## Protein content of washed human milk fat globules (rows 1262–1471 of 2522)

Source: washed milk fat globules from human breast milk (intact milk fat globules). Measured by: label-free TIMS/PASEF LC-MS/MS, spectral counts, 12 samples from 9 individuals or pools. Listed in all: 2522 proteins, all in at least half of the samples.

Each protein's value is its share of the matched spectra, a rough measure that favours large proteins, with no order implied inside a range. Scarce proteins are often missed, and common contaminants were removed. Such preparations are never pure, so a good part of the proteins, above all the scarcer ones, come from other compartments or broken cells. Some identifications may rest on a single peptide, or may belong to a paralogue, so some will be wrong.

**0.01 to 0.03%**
ATP-binding cassette sub-family F member 3 (ABCF3); Abl interactor 1 (ABI1): usual location: cytoplasm and nucleus; Angiotensin-converting enzyme 2 (ACE2): usual location: secreted and cell membrane; Proteasomal ubiquitin receptor ADRM1 (ADRM1): usual location: cytoplasm and nucleus; S-adenosylhomocysteine hydrolase-like protein 1 (AHCYL1/AHCYL2): usual location: endoplasmic reticulum and cytoplasm; Aldehyde dehydrogenase family 16 member A1 (ALDH16A1); Apolipoprotein D (APOD): usual location: secreted; Rho GDP-dissociation inhibitor 2 (ARHGDIB): usual location: cytoplasm and cytosol; Damage-control phosphatase ARMT1 (ARMT1); Copper transport protein ATOX1 (ATOX1); V-type proton ATPase 16 kDa proteolipid subunit c (ATP6V0C): usual location: cytoplasmic vesicle and clathrin-coated vesicle membrane; V-type proton ATPase subunit C 1 (ATP6V1C1): usual location: cytoplasmic vesicle and secretory vesicle; BAR/IMD domain-containing adapter protein 2 (BAIAP2): usual location: cytoplasm and membrane; Bone marrow stromal antigen 2 (BST2): usual location: Golgi and cell membrane; Complement component 1 Q subcomponent-binding protein, mitochondrial (C1QBP): usual location: mitochondrion and nucleus; Calcium-regulated heat-stable protein 1 (CARHSP1): usual location: cytoplasm and p-body; C-C motif chemokine 28 (CCL28): usual location: secreted; Hsp90 co-chaperone Cdc37 (CDC37): usual location: cytoplasm; COP9 signalosome complex subunit 2 (COPS2): usual location: cytoplasm and nucleus; COP9 signalosome complex subunit 6 (COPS6): usual location: nucleus and cytoplasm; COP9 signalosome complex subunit 8 (COPS8): usual location: cytoplasm and nucleus.
Carboxypeptidase Z (CPZ): usual location: secreted and extracellular space; Lambda-crystallin homolog (CRYL1): usual location: cytoplasm; Catenin alpha-1 (CTNNA1): usual location: cytoplasm and cytoskeleton; Cytoplasmic FMR1-interacting protein 1 (CYFIP1): usual location: cytoplasm and perinuclear region; Lanosterol 14-alpha demethylase (CYP51A1): usual location: endoplasmic reticulum and microsome membrane; Probable ATP-dependent RNA helicase DDX6 (DDX6): usual location: cytoplasm and p-body; DnaJ homolog subfamily A member 2 (DNAJA2): usual location: membrane; Dual specificity protein phosphatase 23 (DUSP23): usual location: cytoplasm and cytosol; Ethylmalonyl-CoA decarboxylase (ECHDC1): usual location: cytoplasm and cytosol; Eukaryotic translation initiation factor 2A (EIF2A); Translation initiation factor eIF2B subunit beta (EIF2B2): usual location: cytoplasm and cytosol; Translation initiation factor eIF2B subunit gamma (EIF2B3): usual location: cytoplasm and cytosol; Translation initiation factor eIF2B subunit delta (EIF2B4): usual location: cytoplasm and cytosol; Eukaryotic translation initiation factor 4H (EIF4H): usual location: cytoplasm and perinuclear region; Eukaryotic translation initiation factor 6 (EIF6): usual location: cytoplasm and nucleus; Endosome/lysosome-associated apoptosis and autophagy regulator 1 (ELAPOR1): usual location: cell membrane and late endosome membrane; Endoplasmic reticulum lectin 1 (ERLEC1): usual location: endoplasmic reticulum; Erlin-1 (ERLIN1): usual location: endoplasmic reticulum; Eukaryotic peptide chain release factor subunit 1 (ETF1): usual location: cytoplasm; Coagulation factor X (F10): usual location: secreted; Oxaloacetate tautomerase FAHD2A, mitochondrial (FAHD2A): usual location: mitochondrion.
Tumor necrosis factor receptor superfamily member 6 (FAS): usual location: cell membrane and membrane raft; Ketosamine-3-kinase (FN3KRP); Glutamine synthetase (GLUL): usual location: cytoplasm and cytosol; Glia maturation factor beta (GMFB); GMP reductase 2 (GMPR2); Glutathione peroxidase 1 (GPX1): usual location: cytoplasm and mitochondrion; Glycogenin-1 (GYG1): usual location: cytoplasm and nucleus; Hypoxanthine-guanine phosphoribosyltransferase (HPRT1): usual location: cytoplasm; Stress-70 protein, mitochondrial (HSPA9): usual location: mitochondrion and nucleus; Voltage-gated hydrogen channel 1 (HVCN1): usual location: cell membrane and apical cell membrane; E3 ubiquitin-protein ligase Itchy homolog (ITCH): usual location: cell membrane and cytoplasm; T-cell immunomodulatory protein (ITFG1): usual location: secreted and membrane; Inter-alpha-trypsin inhibitor heavy chain H4 (ITIH4): usual location: secreted; Phospholysine phosphohistidine inorganic pyrophosphate phosphatase (LHPP): usual location: cytoplasm and nucleus; Protein lin-7 homolog C (LIN7C): usual location: cell membrane and basolateral cell membrane; Leucine-rich repeat-containing protein 57 (LRRC57): usual location: membrane; Lymphocyte antigen 6E (LY6E): usual location: cell membrane; Cell surface glycoprotein MUC18 (MCAM): usual location: membrane; Methionine aminopeptidase 1 (METAP1): usual location: cytoplasm; DBH-like monooxygenase protein 1 (MOXD1): usual location: endoplasmic reticulum; Methylthioribose-1-phosphate isomerase (MRI1): usual location: nucleus and cytoplasm.
Myotubularin-related protein 12 (MTMR12): usual location: cytoplasm and sarcoplasmic reticulum; Metaxin-1 (MTX1): usual location: membrane and mitochondrion; Myeloid-derived growth factor (MYDGF): usual location: secreted and endoplasmic reticulum; ATP-dependent (S)-NAD(P)H-hydrate dehydratase (NAXD): usual location: mitochondrion; NHL repeat-containing protein 2 (NHLRC2): usual location: cytoplasm and cytosol; Nucleoside diphosphate kinase 3 (NME3): usual location: mitochondrion and cytoplasm; Nuclear protein localization protein 4 homolog (NPLOC4): usual location: cytoplasm and cytosol; Nucleobindin-1 (NUCB1): usual location: Golgi and cytoplasm; ADP-sugar pyrophosphatase (NUDT5): usual location: nucleus; Oxysterol-binding protein-related protein 1 (OSBPL1A): usual location: late endosome; Serine/threonine-protein kinase OSR1 (OXSR1): usual location: cytoplasm; Polyadenylate-binding protein 4 (PABPC4): usual location: cytoplasm; 28 kDa heat- and acid-stable phosphoprotein (PDAP1); Astrocytic phosphoprotein PEA-15 (PEA15): usual location: cytoplasm; Peflin (PEF1): usual location: cytoplasm and endoplasmic reticulum; Phosphatidylinositol-binding clathrin assembly protein (PICALM): usual location: cell membrane and membrane; Plectin (PLEC): usual location: cytoplasm and cytoskeleton; Perilipin-5 (PLIN5): usual location: lipid droplet and cytoplasm; Phospholipid scramblase 4 (PLSCR4): usual location: cell membrane and nucleus; Pyridoxine-5'-phosphate oxidase (PNPO); Podocalyxin (PODXL): usual location: apical cell membrane and cell projection.
Serine/threonine-protein phosphatase 2A 55 kDa regulatory subunit B alpha isoform (PPP2R2A); 5'-AMP-activated protein kinase catalytic subunit alpha-1 (PRKAA1): usual location: cytoplasm and nucleus; 26S proteasome non-ATPase regulatory subunit 10 (PSMD10): usual location: cytoplasm and nucleus; Pituitary tumor-transforming gene 1 protein-interacting protein (PTTG1IP): usual location: membrane and cytoplasm; Partner of Y14 and mago (PYM1): usual location: cytoplasm and nucleus; Ras-related protein Rab-7L1 (RAB29): usual location: cell membrane and cytoplasm; Rab3 GTPase-activating protein non-catalytic subunit (RAB3GAP2): usual location: cytoplasm and endoplasmic reticulum; Ras-related protein Rap-2c (RAP2C): usual location: cytoplasm and recycling endosome membrane; GTP-binding protein Rit1 (RIT1): usual location: cell membrane; RING finger protein 141 (RNF141): usual location: membrane; RNA-binding protein RO60 (RO60): usual location: cytoplasm; Large ribosomal subunit protein eL29 (RPL29): usual location: cytoplasm; Small ribosomal subunit protein eS25 (RPS25): usual location: cytoplasm; Small ribosomal subunit protein eS27 (RPS27/RPS27L): usual location: cytoplasm and nucleus; Small ribosomal subunit protein eS28 (RPS28): usual location: cytoplasm and cytosol; RING finger and SPRY domain-containing protein 1 (RSPRY1): usual location: secreted; Reticulon-3 (RTN3): usual location: endoplasmic reticulum and Golgi; Protein S100-A8 (S100A8): usual location: secreted and cytoplasm; Protein S100-B (S100B): usual location: cytoplasm and nucleus; Stromal cell-derived factor 2-like protein 1 (SDF2L1): usual location: endoplasmic reticulum; Protein transport protein Sec24C (SEC24C): usual location: cytoplasmic vesicle and copii-coated vesicle membrane.
Protein transport protein Sec61 subunit beta (SEC61B): usual location: endoplasmic reticulum; Endophilin-B2 (SH3GLB2): usual location: cytoplasm; Natural resistance-associated macrophage protein 2 (SLC11A2): usual location: early endosome membrane and apical cell membrane; Excitatory amino acid transporter 1 (SLC1A3): usual location: cell membrane; Tricarboxylate transport protein, mitochondrial (SLC25A1): usual location: mitochondrion; Proton-coupled folate transporter (SLC46A1): usual location: cell membrane and apical cell membrane; Spectrin alpha chain, non-erythrocytic 1 (SPTAN1): usual location: cytoplasm and cytoskeleton; Spectrin beta chain, non-erythrocytic 1 (SPTBN1): usual location: cytoplasm and cytoskeleton; Sulfide:quinone oxidoreductase, mitochondrial (SQOR): usual location: mitochondrion; Signal recognition particle 14 kDa protein (SRP14): usual location: cytoplasm; Protein phosphatase Slingshot homolog 3 (SSH3): usual location: cytoplasm and cytoskeleton; STAM-binding protein (STAMBP): usual location: nucleus and membrane; Double-stranded RNA-binding protein Staufen homolog 1 (STAU1): usual location: cytoplasm and rough endoplasmic reticulum; Serine/threonine-protein kinase 38 (STK38): usual location: nucleus and cytoplasm; Syntaxin-12 (STX12): usual location: endosome membrane and Golgi; Syntaxin-5 (STX5): usual location: endoplasmic reticulum and Golgi; Succinate--CoA ligase [ADP/GDP-forming] subunit alpha, mitochondrial (SUCLG1): usual location: mitochondrion; Transaldolase (TALDO1): usual location: nucleus and cytoplasm; Transmembrane emp24 domain-containing protein 5 (TMED5): usual location: endoplasmic reticulum and Golgi; Transmembrane protein 14C (TMEM14C): usual location: mitochondrion; Transmembrane protein 222 (TMEM222): usual location: membrane and cell projection.
Tumor necrosis factor receptor superfamily member 11B (TNFRSF11B): usual location: secreted; Tripeptidyl-peptidase 1 (TPP1): usual location: lysosome and melanosome; Thioredoxin domain-containing protein 17 (TXNDC17): usual location: cytoplasm; Ubiquitin-conjugating enzyme E2 K (UBE2K): usual location: cytoplasm; Ubiquitin-like domain-containing CTD phosphatase 1 (UBLCP1): usual location: nucleus; Ubiquitin-fold modifier 1 (UFM1): usual location: nucleus and cytoplasm; Vinculin (VCL): usual location: cell membrane and cell junction; Vacuolar protein-sorting-associated protein 36 (VPS36): usual location: cytoplasm and endosome; V-set domain-containing T-cell activation inhibitor 1 (VTCN1): usual location: cell membrane; Zinc finger CCCH domain-containing protein 15 (ZC3H15): usual location: cytoplasm and nucleus.

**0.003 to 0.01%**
Very long-chain specific acyl-CoA dehydrogenase, mitochondrial (ACADVL): usual location: mitochondrion; RAC-alpha serine/threonine-protein kinase (AKT1): usual location: cytoplasm and nucleus; Amyloid-beta precursor protein (APP): usual location: cell membrane and membrane; Butyrophilin subfamily 2 member A1 (BTN2A1): usual location: membrane; Butyrophilin subfamily 3 member A2 (BTN3A2): usual location: cell membrane; Uncharacterized protein C11orf52 (C11orf52); Cathelicidin antimicrobial peptide (CAMP): usual location: secreted and vesicle; Coiled-coil domain-containing protein 134 (CCDC134): usual location: endoplasmic reticulum and secreted; Cold-inducible RNA-binding protein (CIRBP): usual location: nucleus and nucleoplasm; Cytochrome b-245 chaperone 1 (CYBC1): usual location: endoplasmic reticulum; DNA damage-binding protein 1 (DDB1): usual location: cytoplasm and nucleus; Deoxyribose-phosphate aldolase (DERA): usual location: cytoplasm and cytoplasmic granule; Aspartyl aminopeptidase (DNPEP): usual location: cytoplasm; 5-hydroxymethyl-dUMP N-hydrolase (DNPH1): usual location: cytoplasm and nucleus; Enoyl-CoA hydratase, mitochondrial (ECHS1): usual location: mitochondrion; Pro-epidermal growth factor (EGF): usual location: membrane; ER membrane protein complex subunit 2 (EMC2): usual location: endoplasmic reticulum.
Endoplasmic reticulum-Golgi intermediate compartment protein 2 (ERGIC2): usual location: endoplasmic reticulum and Golgi; Electron transfer flavoprotein subunit alpha, mitochondrial (ETFA): usual location: mitochondrion; Peptidyl-prolyl cis-trans isomerase FKBP1A (FKBP1A): usual location: cytoplasm and cytosol; Protein flightless-1 homolog (FLII): usual location: nucleus and cytoplasm; Tissue alpha-L-fucosidase (FUCA1): usual location: lysosome; 3-galactosyl-N-acetylglucosaminide 4-alpha-L-fucosyltransferase FUT3 (FUT3/FUT6): usual location: Golgi; Galactose-1-phosphate uridylyltransferase (GALT); Golgi reassembly-stacking protein 2 (GORASP2): usual location: Golgi and endoplasmic reticulum; Golgi SNAP receptor complex member 1 (GOSR1): usual location: Golgi; Growth factor receptor-bound protein 2 (GRB2): usual location: nucleus and cytoplasm; Glutathione S-transferase omega-1 (GSTO1): usual location: cytoplasm and cytosol; Heterogeneous nuclear ribonucleoproteins A2/B1 (HNRNPA2B1): usual location: nucleus and nucleoplasm; Heat shock 70 kDa protein 13 (HSPA13): usual location: microsome and endoplasmic reticulum; 10 kDa heat shock protein, mitochondrial (HSPE1): usual location: mitochondrion; Hyccin (HYCC1): usual location: cytoplasm and cytosol; Keratin, type I cytoskeletal 18 (KRT18): usual location: nucleus and cytoplasm; Legumain (LGMN): usual location: lysosome.
Phosphatidate phosphatase LPIN1 (LPIN1): usual location: cytoplasm and cytosol; Leucine-rich repeat flightless-interacting protein 1 (LRRFIP1): usual location: nucleus and cytoplasm; Melanoma inhibitory activity protein 2 (MIA2): usual location: endoplasmic reticulum; ORM1-like protein 2 (ORMDL2): usual location: endoplasmic reticulum; Plexin-A4 (PLXNA4): usual location: cell membrane; Protein O-glucosyltransferase 3 (POGLUT3): usual location: endoplasmic reticulum; Prostamide/prostaglandin F synthase (PRXL2B): usual location: cytoplasm and cytosol; 26S proteasome non-ATPase regulatory subunit 8 (PSMD8); 26S proteasome non-ATPase regulatory subunit 9 (PSMD9); Peroxisomal membrane protein 2 (PXMP2): usual location: peroxisome; Retinol dehydrogenase 10 (RDH10): usual location: microsome membrane and endoplasmic reticulum; Receptor expression-enhancing protein 5 (REEP5): usual location: endoplasmic reticulum and sarcoplasmic reticulum membrane; All-trans-retinol 13,14-reductase (RETSAT): usual location: endoplasmic reticulum; Rho-related BTB domain-containing protein 3 (RHOBTB3): usual location: Golgi; Large ribosomal subunit protein eL36 (RPL36): usual location: cytoplasm and cytosol; Ribosomal protein S6 kinase alpha-1 (RPS6KA1): usual location: nucleus and cytoplasm; Protein S100-A13 (S100A13): usual location: cytoplasm and secreted.
Secretory carrier-associated membrane protein 2 (SCAMP2): usual location: Golgi and recycling endosome membrane; Protein transport protein Sec24A (SEC24A): usual location: cytoplasmic vesicle and copii-coated vesicle membrane; Septin-9 (SEPTIN9): usual location: cytoplasm and cytoskeleton; SH3 domain-binding protein 4 (SH3BP4): usual location: membrane and clathrin-coated pit; Solute carrier family 2, facilitated glucose transporter member 1 (SLC2A1): usual location: cell membrane and melanosome; Cationic amino acid transporter 2 (SLC7A2): usual location: cell membrane; Spermine synthase (SMS); Sorting nexin-12 (SNX12): usual location: membrane; Sorting nexin-9 (SNX9): usual location: cytoplasmic vesicle membrane and cell membrane; Suppressor of tumorigenicity 14 protein (ST14): usual location: membrane; Serine/threonine-protein kinase TAO1 (TAOK1): usual location: cytoplasm; Transcobalamin-1 (TCN1): usual location: secreted; Toll-like receptor 1 (TLR1): usual location: cell membrane and cytoplasmic vesicle; Transmembrane protein 120A (TMEM120A): usual location: cell membrane and nucleus; Thioredoxin-related transmembrane protein 2 (TMX2): usual location: endoplasmic reticulum and mitochondrion; Tubulin alpha-1A chain (TUBA1A): usual location: cytoplasm and cytoskeleton; Ubiquitin-like modifier-activating enzyme 6 (UBA6).
Ubiquitin-associated protein 2-like (UBAP2L): usual location: nucleus and chromosome; Ubiquitin-conjugating enzyme E2 N (UBE2N): usual location: nucleus and cytoplasm; Ubiquitin-fold modifier-conjugating enzyme 1 (UFC1); Ubiquitin carboxyl-terminal hydrolase 9X (USP9X): usual location: cytoplasm and cytosol; Non-selective voltage-gated ion channel VDAC2 (VDAC2): usual location: mitochondrion and membrane; E3 ubiquitin-protein ligase ZNRF2 (ZNRF2): usual location: endosome membrane and lysosome.